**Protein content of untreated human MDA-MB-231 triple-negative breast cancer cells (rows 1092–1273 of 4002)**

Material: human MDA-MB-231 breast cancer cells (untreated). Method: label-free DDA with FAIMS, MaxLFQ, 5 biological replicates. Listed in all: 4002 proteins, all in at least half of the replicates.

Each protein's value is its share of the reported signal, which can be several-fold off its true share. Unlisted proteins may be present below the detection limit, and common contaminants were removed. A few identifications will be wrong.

| gene name | accession | description | share (%) | seen in |
| --- | --- | --- | --- | --- |
| HACD3 | Q9P035 | Very-long-chain (3R)-3-hydroxyacyl-CoA dehydratase 3 | 0.012 | 5/5 |
| MAT2B | Q9NZL9 | Methionine adenosyltransferase 2 subunit beta | 0.012 | 5/5 |
| HERC4 | Q5GLZ8 | Probable E3 ubiquitin-protein ligase HERC4 | 0.012 | 5/5 |
| SEC23A | Q15436 | Protein transport protein Sec23A | 0.012 | 5/5 |
| SF3B6 | Q9Y3B4 | Splicing factor 3B subunit 6 | 0.012 | 5/5 |
| ALDH9A1 | P49189 | 4-trimethylaminobutyraldehyde dehydrogenase | 0.012 | 5/5 |
| HADHB | P55084 | Trifunctional enzyme subunit beta, mitochondrial | 0.012 | 5/5 |
| DNAJB1 | P25685 | DnaJ homolog subfamily B member 1 | 0.012 | 5/5 |
| EIF2B3 | Q9NR50 | Translation initiation factor eIF2B subunit gamma | 0.012 | 5/5 |
| ADK | P55263 | Adenosine kinase | 0.012 | 5/5 |
| NPLOC4 | Q8TAT6 | Nuclear protein localization protein 4 homolog | 0.012 | 5/5 |
| ECPAS | Q5VYK3 | Proteasome adapter and scaffold protein ECM29 | 0.012 | 5/5 |
| EIF2S2 | P20042 | Eukaryotic translation initiation factor 2 subunit 2 | 0.012 | 5/5 |
| RAD50 | Q92878 | DNA repair protein RAD50 | 0.012 | 5/5 |
| OGDH | Q02218 | 2-oxoglutarate dehydrogenase complex component E1 | 0.012 | 5/5 |
| PDAP1 | Q13442 | 28 kDa heat- and acid-stable phosphoprotein | 0.012 | 5/5 |
| FLII | Q13045 | Protein flightless-1 homolog | 0.012 | 5/5 |
| LGALS3BP | Q08380 | Galectin-3-binding protein | 0.012 | 5/5 |
| RBL1 | P28749 | Retinoblastoma-like protein 1 | 0.012 | 3/5 |
| NAA15 | Q9BXJ9 | N-alpha-acetyltransferase 15, NatA auxiliary subunit | 0.012 | 5/5 |
| DNMBP | Q6XZF7 | Dynamin-binding protein | 0.012 | 5/5 |
| PRKAR2A | P13861 | cAMP-dependent protein kinase type II-alpha regulatory subunit | 0.012 | 5/5 |
| MRPL38 | Q96DV4 | Large ribosomal subunit protein mL38 | 0.012 | 5/5 |
| CNP | P09543 | 2',3'-cyclic-nucleotide 3'-phosphodiesterase | 0.012 | 5/5 |
| CFL2 | Q9Y281 | Cofilin-2 | 0.012 | 5/5 |
| ABCF1 | Q5STZ8 | ATP-binding cassette sub-family F member 1 | 0.012 | 5/5 |
| HMOX2 | P30519 | Heme oxygenase 2 | 0.012 | 5/5 |
| PPL | O60437 | Periplakin | 0.012 | 5/5 |
| HIBADH | P31937 | 3-hydroxyisobutyrate dehydrogenase, mitochondrial | 0.012 | 5/5 |
| HK2 | P52789 | Hexokinase-2 | 0.012 | 5/5 |
| SERPINE1 | P05121 | Plasminogen activator inhibitor 1 | 0.012 | 5/5 |
| CUL1 | Q13616 | Cullin-1 | 0.012 | 5/5 |
| THRAP3 | Q9Y2W1 | Thyroid hormone receptor-associated protein 3 | 0.012 | 5/5 |
| CHCHD3 | Q9NX63 | MICOS complex subunit MIC19 | 0.012 | 5/5 |
| SORD | Q00796 | Sorbitol dehydrogenase | 0.012 | 5/5 |
| PPP5C | P53041 | Serine/threonine-protein phosphatase 5 | 0.012 | 5/5 |
| AASS | Q9UDR5 | Alpha-aminoadipic semialdehyde synthase, mitochondrial | 0.012 | 5/5 |
| SNRNP40 | Q96DI7 | U5 small nuclear ribonucleoprotein 40 kDa protein | 0.012 | 5/5 |
| SNRPA1 | P09661 | U2 small nuclear ribonucleoprotein A' | 0.012 | 5/5 |
| AP2A2 | O94973 | AP-2 complex subunit alpha-2 | 0.012 | 5/5 |
| CCDC9B | Q6ZUT6 | Coiled-coil domain-containing protein 9B | 0.011 | 5/5 |
| SUPV3L1 | Q8IYB8 | ATP-dependent RNA helicase SUPV3L1, mitochondrial | 0.011 | 5/5 |
| DDX46 | Q7L014 | Probable ATP-dependent RNA helicase DDX46 | 0.011 | 5/5 |
| USO1 | O60763 | General vesicular transport factor p115 | 0.011 | 5/5 |
| NARS1 | O43776 | Asparagine--tRNA ligase, cytoplasmic | 0.011 | 5/5 |
| EIF4E | P06730 | Eukaryotic translation initiation factor 4E | 0.011 | 5/5 |
| MKI67 | P46013 | Proliferation marker protein Ki-67 | 0.011 | 5/5 |
| MAP2K1 | Q02750 | Dual specificity mitogen-activated protein kinase kinase 1 | 0.011 | 5/5 |
| ADI1 | Q9BV57 | Acireductone dioxygenase | 0.011 | 5/5 |
| HUWE1 | Q7Z6Z7 | E3 ubiquitin-protein ligase HUWE1 | 0.011 | 5/5 |
| RAB18 | Q9NP72 | Ras-related protein Rab-18 | 0.011 | 5/5 |
| IKBIP | Q70UQ0 | Inhibitor of nuclear factor kappa-B kinase-interacting protein | 0.011 | 5/5 |
| TXLNA | P40222 | Alpha-taxilin | 0.011 | 5/5 |
| SMC4 | Q9NTJ3 | Structural maintenance of chromosomes protein 4 | 0.011 | 5/5 |
| CCAR2 | Q8N163 | Cell cycle and apoptosis regulator protein 2 | 0.011 | 5/5 |
| RBX1 | P62877 | E3 ubiquitin-protein ligase RBX1 | 0.011 | 4/5 |
| LAMP1 | P11279 | Lysosome-associated membrane glycoprotein 1 | 0.011 | 5/5 |
| GPS1 | Q13098 | COP9 signalosome complex subunit 1 | 0.011 | 5/5 |
| ELAC2 | Q9BQ52 | Zinc phosphodiesterase ELAC protein 2 | 0.011 | 5/5 |
| SF3B3 | Q15393 | Splicing factor 3B subunit 3 | 0.011 | 5/5 |
| GATD3 | P0DPI2 | Glutamine amidotransferase-like class 1 domain-containing protein 3, mitochondrial | 0.011 | 5/5 |
| DDX42 | Q86XP3 | ATP-dependent RNA helicase DDX42 | 0.011 | 5/5 |
| ATP5MK | Q96IX5 | ATP synthase F(0) complex subunit k, mitochondrial | 0.011 | 5/5 |
| COMT | P21964 | Catechol O-methyltransferase | 0.011 | 5/5 |
| RAP1GDS1 | P52306 | Rap1 GTPase-GDP dissociation stimulator 1 | 0.011 | 5/5 |
| NIT2 | Q9NQR4 | Omega-amidase NIT2 | 0.011 | 5/5 |
| NSFL1C | Q9UNZ2 | NSFL1 cofactor p47 | 0.011 | 5/5 |
| PDXK | O00764 | Pyridoxal kinase | 0.011 | 5/5 |
| TTLL12 | Q14166 | Tubulin--tyrosine ligase-like protein 12 | 0.011 | 5/5 |
| CTBP2 | P56545 | C-terminal-binding protein 2 | 0.011 | 5/5 |
| DST | Q03001 | Dystonin | 0.011 | 5/5 |
| PTPA | Q15257 | Serine/threonine-protein phosphatase 2A activator | 0.011 | 5/5 |
| DCTD | P32321 | Deoxycytidylate deaminase | 0.011 | 5/5 |
| GTF2F2 | P13984 | General transcription factor IIF subunit 2 | 0.011 | 5/5 |
| PAPSS1 | O43252 | Bifunctional 3'-phosphoadenosine 5'-phosphosulfate synthase 1 | 0.011 | 5/5 |
| FARSB | Q9NSD9 | Phenylalanine--tRNA ligase beta subunit | 0.011 | 5/5 |
| ETHE1 | O95571 | Persulfide dioxygenase ETHE1, mitochondrial | 0.011 | 5/5 |
| GSTM1 | P09488 | Glutathione S-transferase Mu 1 | 0.011 | 4/5 |
| ACADVL | P49748 | Very long-chain specific acyl-CoA dehydrogenase, mitochondrial | 0.011 | 5/5 |
| SDF4 | Q9BRK5 | 45 kDa calcium-binding protein | 0.011 | 5/5 |
| PFKL | P17858 | ATP-dependent 6-phosphofructokinase, liver type | 0.011 | 5/5 |
| AP3B1 | O00203 | AP-3 complex subunit beta-1 | 0.011 | 5/5 |
| UGDH | O60701 | UDP-glucose 6-dehydrogenase | 0.011 | 5/5 |
| UBA3 | Q8TBC4 | NEDD8-activating enzyme E1 catalytic subunit | 0.011 | 5/5 |
| BCAT2 | O15382 | Branched-chain-amino-acid aminotransferase, mitochondrial | 0.011 | 5/5 |
| TRAP1 | Q12931 | Heat shock protein 75 kDa, mitochondrial | 0.011 | 5/5 |
| TMED2 | Q15363 | Transmembrane emp24 domain-containing protein 2 | 0.011 | 5/5 |
| LETM1 | O95202 | Mitochondrial proton/calcium exchanger protein | 0.011 | 5/5 |
| SFXN3 | Q9BWM7 | Sideroflexin-3 | 0.011 | 5/5 |
| STK24 | Q9Y6E0 | Serine/threonine-protein kinase 24 | 0.011 | 5/5 |
| CLTA | P09496 | Clathrin light chain A | 0.011 | 5/5 |
| ARL8B | Q9NVJ2 | ADP-ribosylation factor-like protein 8B | 0.011 | 5/5 |
| ITPA | Q9BY32 | Inosine triphosphate pyrophosphatase | 0.011 | 5/5 |
| NOP58 | Q9Y2X3 | Nucleolar protein 58 | 0.011 | 5/5 |
| MCM4 | P33991 | DNA replication licensing factor MCM4 | 0.011 | 5/5 |
| AP3M1 | Q9Y2T2 | AP-3 complex subunit mu-1 | 0.011 | 5/5 |
| IARS2 | Q9NSE4 | Isoleucine--tRNA ligase, mitochondrial | 0.011 | 5/5 |
| ALDH18A1 | P54886 | Delta-1-pyrroline-5-carboxylate synthase | 0.011 | 5/5 |
| LSM6 | P62312 | U6 snRNA-associated Sm-like protein LSm6 | 0.011 | 5/5 |
| NXN | Q6DKJ4 | Nucleoredoxin | 0.011 | 5/5 |
| SEC23B | Q15437 | Protein transport protein Sec23B | 0.011 | 5/5 |
| KLC1 | Q07866 | Kinesin light chain 1 | 0.011 | 5/5 |
| SWAP70 | Q9UH65 | Switch-associated protein 70 | 0.011 | 5/5 |
| GRB2 | P62993 | Growth factor receptor-bound protein 2 | 0.011 | 5/5 |
| DNAJC8 | O75937 | DnaJ homolog subfamily C member 8 | 0.011 | 5/5 |
| TUBG1/TUBG2 | P23258 | Tubulin gamma-1 chain | 0.011 | 5/5 |
| SRI | P30626 | Sorcin | 0.01 | 5/5 |
| COPS6 | Q7L5N1 | COP9 signalosome complex subunit 6 | 0.01 | 5/5 |
| LONP1 | P36776 | Lon protease homolog, mitochondrial | 0.01 | 5/5 |
| CHMP5 | Q9NZZ3 | Charged multivesicular body protein 5 | 0.01 | 5/5 |
| HCFC1 | A6NEM2 | Host cell factor 1 | 0.01 | 5/5 |
| ABCD3 | P28288 | ATP-binding cassette sub-family D member 3 | 0.01 | 5/5 |
| IPO9 | Q96P70 | Importin-9 | 0.01 | 5/5 |
| EIF2A | Q9BY44 | Eukaryotic translation initiation factor 2A | 0.01 | 5/5 |
| GTPBP4 | Q9BZE4 | GTP-binding protein 4 | 0.01 | 5/5 |
| ASNS | P08243 | Asparagine synthetase [glutamine-hydrolyzing] | 0.01 | 5/5 |
| SNX12 | Q9UMY4 | Sorting nexin-12 | 0.01 | 5/5 |
| NIP7 | Q9Y221 | 60S ribosome subunit biogenesis protein NIP7 homolog | 0.01 | 5/5 |
| DIAPH1 | O60610 | Protein diaphanous homolog 1 | 0.01 | 5/5 |
| COPS2 | P61201 | COP9 signalosome complex subunit 2 | 0.01 | 5/5 |
| ELOC | Q15369 | Elongin-C | 0.01 | 5/5 |
| RDH11 | Q8TC12 | Retinol dehydrogenase 11 | 0.01 | 5/5 |
| NCAPD2 | Q15021 | Condensin complex subunit 1 | 0.01 | 5/5 |
| SNRPF | P62306 | Small nuclear ribonucleoprotein F | 0.01 | 5/5 |
| PSIP1 | O75475 | PC4 and SFRS1-interacting protein | 0.01 | 5/5 |
| BPNT1 | O95861 | 3'(2'),5'-bisphosphate nucleotidase 1 | 0.01 | 5/5 |
| AP1M1 | Q9BXS5 | AP-1 complex subunit mu-1 | 0.01 | 5/5 |
| SF3A2 | Q15428 | Splicing factor 3A subunit 2 | 0.01 | 5/5 |
| SH3BGRL | O75368 | Adapter SH3BGRL | 0.01 | 5/5 |
| DNAJB6 | O75190 | DnaJ homolog subfamily B member 6 | 0.01 | 5/5 |
| NHP2 | Q9NX24 | H/ACA ribonucleoprotein complex subunit 2 | 0.01 | 5/5 |
| FERMT2 | Q96AC1 | Fermitin family homolog 2 | 0.01 | 5/5 |
| FIP1L1 | Q6UN15 | Pre-mRNA 3'-end-processing factor FIP1 | 0.01 | 5/5 |
| UQCRQ | O14949 | Cytochrome b-c1 complex subunit 8 | 0.01 | 5/5 |
| PALLD | Q8WX93 | Palladin | 0.01 | 5/5 |
| GOLGA4 | Q13439 | Golgin subfamily A member 4 | 0.01 | 5/5 |
| HSDL2 | Q6YN16 | Hydroxysteroid dehydrogenase-like protein 2 | 0.01 | 5/5 |
| HSPA4L | O95757 | Heat shock 70 kDa protein 4L | 0.01 | 5/5 |
| MYLK | Q15746 | Myosin light chain kinase, smooth muscle | 0.01 | 5/5 |
| HINT2 | Q9BX68 | Adenosine 5'-monophosphoramidase HINT2 | 0.01 | 5/5 |
| CRK | P46108 | Adapter molecule crk | 0.01 | 5/5 |
| PTGR1 | Q14914 | Prostaglandin reductase 1 | 0.01 | 5/5 |
| FAF2 | Q96CS3 | FAS-associated factor 2 | 0.01 | 5/5 |
| AAAS | Q9NRG9 | Aladin | 0.01 | 5/5 |
| AK4 | P27144 | Adenylate kinase 4, mitochondrial | 0.01 | 5/5 |
| ESYT2 | A0A499FIX8 | Extended synaptotagmin-2 | 0.01 | 5/5 |
| TOMM40 | O96008 | Mitochondrial import receptor subunit TOM40 homolog | 0.0099 | 5/5 |
| ERLIN1 | O75477 | Erlin-1 | 0.0099 | 5/5 |
| RBM25 | P49756 | RNA-binding protein 25 | 0.0099 | 5/5 |
| PACSIN2 | Q9UNF0 | Protein kinase C and casein kinase substrate in neurons protein 2 | 0.0099 | 5/5 |
| SEC24C | P53992 | Protein transport protein Sec24C | 0.0099 | 5/5 |
| ANXA4 | P09525 | Annexin A4 | 0.0099 | 5/5 |
| TSG101 | Q99816 | Tumor susceptibility gene 101 protein | 0.0099 | 5/5 |
| SMAP | O00193 | Small acidic protein | 0.0099 | 5/5 |
| JUP | P14923 | Junction plakoglobin | 0.0099 | 5/5 |
| PRPS2 | P11908 | Ribose-phosphate pyrophosphokinase 2 | 0.0099 | 5/5 |
| EIF4A2 | Q14240 | Eukaryotic initiation factor 4A-II | 0.0099 | 5/5 |
| POLR1C | O15160 | DNA-directed RNA polymerases I and III subunit RPAC1 | 0.0099 | 5/5 |
| BAG6 | P46379 | Large proline-rich protein BAG6 | 0.0098 | 5/5 |
| INF2 | Q27J81 | Inverted formin-2 | 0.0098 | 5/5 |
| HEBP1 | Q9NRV9 | Heme-binding protein 1 | 0.0098 | 5/5 |
| TTC9C | Q8N5M4 | Tetratricopeptide repeat protein 9C | 0.0098 | 5/5 |
| PPP3CA | Q08209 | Protein phosphatase 3 catalytic subunit alpha | 0.0098 | 5/5 |
| IL18 | Q14116 | Interleukin-18 | 0.0098 | 5/5 |
| DDX18 | Q9NVP1 | ATP-dependent RNA helicase DDX18 | 0.0098 | 5/5 |
| DYNC1LI2 | O43237 | Cytoplasmic dynein 1 light intermediate chain 2 | 0.0098 | 5/5 |
| DHCR7 | Q9UBM7 | 7-dehydrocholesterol reductase | 0.0098 | 5/5 |
| PROCR | Q9UNN8 | Endothelial protein C receptor | 0.0098 | 5/5 |
| RAB5A | P20339 | Ras-related protein Rab-5A | 0.0098 | 5/5 |
| PPP1CB | P62140 | Serine/threonine-protein phosphatase PP1-beta catalytic subunit | 0.0097 | 5/5 |
| SUMF2 | Q8NBJ7 | Inactive C-alpha-formylglycine-generating enzyme 2 | 0.0097 | 5/5 |
| NRP1 | O14786 | Neuropilin-1 | 0.0097 | 5/5 |
| ALDH4A1 | P30038 | Delta-1-pyrroline-5-carboxylate dehydrogenase, mitochondrial | 0.0097 | 3/5 |
| AP3D1 | O14617 | AP-3 complex subunit delta-1 | 0.0097 | 5/5 |
| MYG1 | Q9HB07 | MYG1 exonuclease | 0.0097 | 5/5 |
| USP14 | P54578 | Ubiquitin carboxyl-terminal hydrolase 14 | 0.0096 | 5/5 |
| RFC3 | P40938 | Replication factor C subunit 3 | 0.0096 | 5/5 |
| ARHGAP29 | Q52LW3 | Rho GTPase-activating protein 29 | 0.0096 | 5/5 |
| TBRG4 | Q969Z0 | FAST kinase domain-containing protein 4 | 0.0096 | 5/5 |
| GAPVD1 | Q14C86 | GTPase-activating protein and VPS9 domain-containing protein 1 | 0.0096 | 5/5 |
| SLC25A4 | P12235 | ADP/ATP translocase 1 | 0.0096 | 5/5 |
| SEC63 | Q9UGP8 | Translocation protein SEC63 homolog | 0.0096 | 5/5 |